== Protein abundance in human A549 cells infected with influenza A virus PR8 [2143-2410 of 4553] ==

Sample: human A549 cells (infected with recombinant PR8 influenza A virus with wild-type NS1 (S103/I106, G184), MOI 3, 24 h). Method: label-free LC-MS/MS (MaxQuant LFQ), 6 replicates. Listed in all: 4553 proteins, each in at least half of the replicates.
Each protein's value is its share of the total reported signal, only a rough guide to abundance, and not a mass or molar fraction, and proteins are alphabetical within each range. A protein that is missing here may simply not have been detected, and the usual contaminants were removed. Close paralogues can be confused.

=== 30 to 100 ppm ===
ATP-binding cassette sub-family F member 3 (ABCF3); sn-1-specific diacylglycerol lipase ABHD11 (ABHD11); 3-ketoacyl-CoA thiolase, peroxisomal (ACAA1); Malonate--CoA ligase ACSF3, mitochondrial (ACSF3); Disintegrin and metalloproteinase domain-containing protein 10 (ADAM10); Alpha-adducin (ADD1); 1-acyl-sn-glycerol-3-phosphate acyltransferase epsilon (AGPAT5); Delta-1-pyrroline-5-carboxylate dehydrogenase, mitochondrial (ALDH4A1); Anillin (ANLN); AP-2 complex subunit sigma (AP2S1); RNA helicase aquarius (AQR); Arginine and glutamate-rich protein 1 (ARGLU1); Rho guanine nucleotide exchange factor 7 (ARHGEF7); Activating signal cointegrator 1 complex subunit 3 (ASCC3); Set1/Ash2 histone methyltransferase complex subunit ASH2 (ASH2L); Outer mitochondrial transmembrane helix translocase (ATAD1); Ataxin-10 (ATXN10); Beta-1,4-galactosyltransferase 4 (B4GALT4); BPTF-associated chromatin complex component 1 (BACC1); Branched-chain-amino-acid aminotransferase, mitochondrial (BCAT2); Protein bicaudal D homolog 2 (BICD2); Myc box-dependent-interacting protein 1 (BIN1); BolA-like protein 3 (BOLA3); Golgi-resident adenosine 3',5'-bisphosphate 3'-phosphatase (BPNT2); Lys-63-specific deubiquitinase BRCC36 (BRCC3); Ester hydrolase C11orf54 (C11orf54).
Peripheral plasma membrane protein CASK (CASK); Caspase-8 (CASP8); Chromobox protein homolog 1 (CBX1); Coiled-coil domain-containing protein 22 (CCDC22); Coiled-coil domain-containing protein 93 (CCDC93); Parafibromin (CDC73); Cyclin-dependent kinase 11B (CDK11B); Cyclin-dependent kinase 5 (CDK5); CDK5 regulatory subunit-associated protein 3 (CDK5RAP3); Centromere protein V (CENPV); Mitochondrial intermembrane space import and assembly protein 40 (CHCHD4); Chromodomain-helicase-DNA-binding protein 1-like (CHD1L); Charged multivesicular body protein 2b (CHMP2B); Chromatin target of PRMT1 protein (CHTOP); Citron Rho-interacting kinase (CIT); Methylosome subunit pICln (CLNS1A); Carboxymethylenebutenolidase homolog (CMBL); Protein CMSS1 (CMSS1); Cap-specific mRNA (nucleoside-2'-O-)-methyltransferase 1 (CMTR1); COMM domain-containing protein 2 (COMMD2); Cytochrome c oxidase subunit 7A2-like, mitochondrial (COX7A2L); Carboxypeptidase D (CPD); Cleavage and polyadenylation specificity factor subunit 2 (CPSF2); Crooked neck-like protein 1 (CRNKL1); Cartilage-associated protein (CRTAP); RNA polymerase-associated protein CTR9 homolog (CTR9).
Cullin-4A (CUL4A); Protein CutA (CUTA); NADH-cytochrome b5 reductase 1 (CYB5R1); CXXC motif containing zinc binding protein (CZIB); Dynactin subunit 3 (DCTN3); Probable ATP-dependent RNA helicase DDX10 (DDX10); DENN domain-containing protein 10 (DENND10); DNA fragmentation factor subunit alpha (DFFA); Pre-mRNA-splicing factor ATP-dependent RNA helicase PRP16 (DHX38); DnaJ homolog subfamily A member 4 (DNAJA4); DnaJ homolog subfamily C member 10 (DNAJC10); DnaJ homolog subfamily C member 11 (DNAJC11); Developmentally-regulated GTP-binding protein 2 (DRG2); Egl nine homolog 1 (EGLN1); Translation initiation factor eIF2B subunit gamma (EIF2B3); Mammalian ependymin-related protein 1 (EPDR1); Epsin-1 (EPN1); DNA excision repair protein ERCC-6-like (ERCC6L); Exosome complex component RRP4 (EXOSC2); Fumarylacetoacetase (FAH); Oxaloacetate tautomerase FAHD2A, mitochondrial (FAHD2A/FAHD2B); Fanconi anemia group I protein (FANCI); Fibroblast growth factor 2 (FGF2); Pre-mRNA 3'-end-processing factor FIP1 (FIP1L1); Protein farnesyltransferase/geranylgeranyltransferase type-1 subunit alpha (FNTA); Alpha-ketoglutarate-dependent dioxygenase FTO (FTO).
GTPase-activating protein and VPS9 domain-containing protein 1 (GAPVD1); H/ACA ribonucleoprotein complex subunit 1 (GAR1); GRIP and coiled-coil domain-containing protein 2 (GCC2); Ganglioside-induced differentiation-associated protein 1 (GDAP1); Beta-galactosidase (GLB1); Cytokine-like nuclear factor N-PAC (GLYR1); Mannose-1-phosphate guanylyltransferase catalytic subunit beta (GMPPB); GMP reductase 2 (GMPR2); Guanine nucleotide-binding protein subunit alpha-11 (GNA11); Glucosamine 6-phosphate N-acetyltransferase (GNPNAT1); Golgin subfamily A member 2 (GOLGA2); Golgi SNAP receptor complex member 1 (GOSR1); Probable glutathione peroxidase 8 (GPX8); General transcription factor IIF subunit 1 (GTF2F1); General transcription factor 3C polypeptide 4 (GTF3C4); Heme-binding protein 1 (HEBP1); Heterogeneous nuclear ribonucleoprotein L-like (HNRNPLL); Serine protease HTRA1 (HTRA1); Isoamyl acetate-hydrolyzing esterase 1 homolog (IAH1); Isocitrate dehydrogenase [NAD] subunit gamma, mitochondrial (IDH3G); Interferon-induced protein with tetratricopeptide repeats 5 (IFIT5); Intraflagellar transport protein 25 homolog (IFT25); Inosine-5'-monophosphate dehydrogenase 1 (IMPDH1); Immortalization up-regulated protein (IMUP); Integrator complex subunit 7 (INTS7); Ras GTPase-activating-like protein IQGAP3 (IQGAP3).
Isochorismatase domain-containing protein 1 (ISOC1); Isochorismatase domain-containing protein 2 (ISOC2); Lysine-specific histone demethylase 1A (KDM1A); Uncharacterized protein KIAA1143 (KIAA1143); Kinesin-like protein KIF21A (KIF21A); Kinesin-like protein KIFC3 (KIFC3); Lysocardiolipin acyltransferase 1 (LCLAT1); Lipopolysaccharide-responsive and beige-like anchor protein (LRBA); U6 snRNA-associated Sm-like protein LSm4 (LSM4); Lanosterol synthase (LSS); Latexin (LXN); Serine/threonine-protein kinase MARK2 (MARK2); Muscleblind-like protein 1 (MBNL1); Mini-chromosome maintenance complex-binding protein (MCMBP); Midasin (MDN1); Monoglyceride lipase (MGLL); Mitochondrial intermediate peptidase (MIPEP); Protein MIX23 (MIX23); Mixed lineage kinase domain-like protein (MLKL); Mannosyl-oligosaccharide glucosidase (MOGS); Protein MON2 homolog (MON2); Methylthioribose-1-phosphate isomerase (MRI1); Large ribosomal subunit protein uL2m (MRPL2); Large ribosomal subunit protein bL20m (MRPL20); Large ribosomal subunit protein mL49 (MRPL49); Small ribosomal subunit protein uS11m (MRPS11).
Small ribosomal subunit protein uS15m (MRPS15); Small ribosomal subunit protein bS16m (MRPS16); Small ribosomal subunit protein mS31 (MRPS31); Serine/threonine-protein kinase mTOR (MTOR); Protein NDRG3 (NDRG3); NADH dehydrogenase [ubiquinone] flavoprotein 3, mitochondrial (NDUFV3); Negative elongation factor B (NELFB); Cysteine desulfurase (NFS1); Protein NipSnap homolog 2 (NIPSNAP2); 60S ribosomal export protein NMD3 (NMD3); NAD(P) transhydrogenase, mitochondrial (NNT); RNA-binding protein NOB1 (NOB1); Nucleolar protein 14 (NOP14); Glucocorticoid receptor (NR3C1); Neuropilin-1 (NRP1); Nuclear ubiquitous casein and cyclin-dependent kinase substrate 1 (NUCKS1); ADP-ribose pyrophosphatase, mitochondrial (NUDT9); Nucleoporin Nup37 (NUP37); Nuclear pore complex protein Nup50 (NUP50); Inositol polyphosphate 5-phosphatase OCRL (OCRL); Oxysterol-binding protein-related protein 9 (OSBPL9); Osteoclast-stimulating factor 1 (OSTF1); Prolyl 4-hydroxylase subunit alpha-1 (P4HA1); RNA polymerase II-associated factor 1 homolog (PAF1); p21-activated protein kinase-interacting protein 1 (PAK1IP1); Protein mono-ADP-ribosyltransferase PARP4 (PARP4).
Protein PAT1 homolog 1 (PATL1); Protein PAXX (PAXX); 2',5'-phosphodiesterase 12 (PDE12); Pyruvate dehydrogenase protein X component, mitochondrial (PDHX); Proline-, glutamic acid- and leucine-rich protein 1 (PELP1); Prefoldin subunit 4 (PFDN4); GPI-anchor transamidase component PIGS (PIGS); GPI-anchor transamidase component PIGT (PIGT); PIH1 domain-containing protein 1 (PIH1D1); Phosphatidylinositol 5-phosphate 4-kinase type-2 gamma (PIP4K2C); Plexin-B2 (PLXNB2); Bifunctional polynucleotide phosphatase/kinase (PNKP); DNA polymerase delta subunit 3 (POLD3); Polymerase delta-interacting protein 3 (POLDIP3); DNA-directed RNA polymerase II subunit RPB3 (POLR2C); DNA-directed RNA polymerase, mitochondrial (POLRMT); Suppressor of SWI4 1 homolog (PPAN); Phosphopantothenate--cysteine ligase (PPCS); Periphilin-1 (PPHLN1); Peptidyl-prolyl cis-trans isomerase-like 3 (PPIL3); Serine/threonine-protein phosphatase 1 regulatory subunit 10 (PPP1R10); Nuclear inhibitor of protein phosphatase 1 (PPP1R8); Serine/threonine-protein phosphatase 4 catalytic subunit (PPP4C); Serine/threonine-protein phosphatase 4 regulatory subunit 1 (PPP4R1); Serine/threonine-protein phosphatase 4 regulatory subunit 2 (PPP4R2); Protein regulator of cytokinesis 1 (PRC1).
Guanine nucleotide-exchange factor SEC12 (PREB); Serine protease 23 (PRSS23); PSME3-interacting protein (PSME3IP1); Proteasome activator complex subunit 4 (PSME4); Pentatricopeptide repeat-containing protein 1, mitochondrial (PTCD1); Pseudouridylate synthase 1 homolog (PUS1); Pyrroline-5-carboxylate reductase 3 (PYCR3); Rac GTPase-activating protein 1 (RACGAP1); Double-strand-break repair protein rad21 homolog (RAD21); UV excision repair protein RAD23 homolog A (RAD23A); RNA-binding protein 12B (RBM12B); RNA 3'-terminal phosphate cyclase-like protein (RCL1); Transcription factor p65 (RELA); Replication factor C subunit 3 (RFC3); Ribonuclease H2 subunit A (RNASEH2A); E3 ubiquitin-protein ligase BRE1B (RNF40); Ribulose-phosphate 3-epimerase (RPE); Ribonuclease P protein subunit p30 (RPP30); RRP15-like protein (RRP15); Ribosomal RNA-processing protein 8 (RRP8); U3 small nucleolar RNA-interacting protein 2 (RRP9); N-terminal kinase-like protein (SCYL1); Protein transport protein Sec24A (SEC24A); Protein transport protein Sec24D (SEC24D); SH2 domain-containing protein 4A (SH2D4A); Paired amphipathic helix protein Sin3a (SIN3A).
Solute carrier family 2, facilitated glucose transporter member 1 (SLC2A1); Proton-coupled zinc antiporter SLC30A1 (SLC30A1); Sodium-coupled neutral amino acid symporter 2 (SLC38A2); SWI/SNF-related matrix-associated actin-dependent regulator of chromatin subfamily A member 2 (SMARCA2); SWI/SNF-related matrix-associated actin-dependent regulator of chromatin subfamily D member 2 (SMARCD2); Sterol O-acyltransferase 1 (SOAT1); Signal transducing adapter molecule 1 (STAM); STAM-binding protein (STAMBP); Spermatid perinuclear RNA-binding protein (STRBP); Striatin-3 (STRN3); Transcription elongation factor SPT4 (SUPT4H1); Surfeit locus protein 4 (SURF4); Nesprin-1 (SYNE1); Synaptogyrin-2 (SYNGR2); Deoxyribonuclease TATDN1 (TATDN1); TBC1 domain family member 5 (TBC1D5); Telomere length regulation protein TEL2 homolog (TELO2); Dimethyladenosine transferase 2, mitochondrial (TFB2M); THO complex subunit 1 (THOC1); Fructose-2,6-bisphosphatase TIGAR (TIGAR); Mitochondrial import inner membrane translocase subunit Tim13 (TIMM13); Transmembrane emp24 domain-containing protein 4 (TMED4); Transmembrane protein 263 (TMEM263); Protein O-mannosyl-transferase TMTC3 (TMTC3); Mitochondrial import receptor subunit TOM34 (TOMM34); Mitochondrial import receptor subunit TOM6 homolog (TOMM6).
TP53-binding protein 1 (TP53BP1); Tumor protein D52 (TPD52); Targeting protein for Xklp2 (TPX2); tRNA (guanine(37)-N(1))-methyltransferase (TRMT5); tRNA (adenine(58)-N(1))-methyltransferase catalytic subunit TRMT61A (TRMT61A); Pseudouridylate synthase TRUB1 (TRUB1); Tetratricopeptide repeat protein 1 (TTC1); Tubulin--tyrosine ligase-like protein 12 (TTLL12); Tubulin beta-4A chain (TUBB4A); Gamma-tubulin complex component 2 (TUBGCP2); Gamma-taxilin (TXLNG); Ubiquitin-like modifier-activating enzyme 5 (UBA5); Ubiquitin-protein ligase E3A (UBE3A); Uridine-cytidine kinase 2 (UCK2); Unconventional prefoldin RPB5 interactor 1 (URI1); Ubiquitin carboxyl-terminal hydrolase 47 (USP47); Vesicle-associated membrane protein 3 (VAMP3); Versican core protein (VCAN); Villin-1 (VIL1); VPS35 endosomal protein-sorting factor-like (VPS35L); Vacuolar protein sorting-associated protein 52 homolog (VPS52); Serine/threonine-protein kinase VRK1 (VRK1); Actin-binding protein WASF2 (WASF2); WW domain-binding protein 2 (WBP2); WD repeat and FYVE domain-containing protein 1 (WDFY1); WD repeat-containing protein 11 (WDR11).
WD repeat-containing protein 44 (WDR44); WD repeat-containing protein 46 (WDR46); WD repeat-containing protein 75 (WDR75); Protein YIPF5 (YIPF5); YTH domain-containing family protein 2 (YTHDF2); Zinc finger CCCH domain-containing protein 11A (ZC3H11A); Zinc finger CCHC domain-containing protein 8 (ZCCHC8); Zinc finger protein ZPR1 (ZPR1).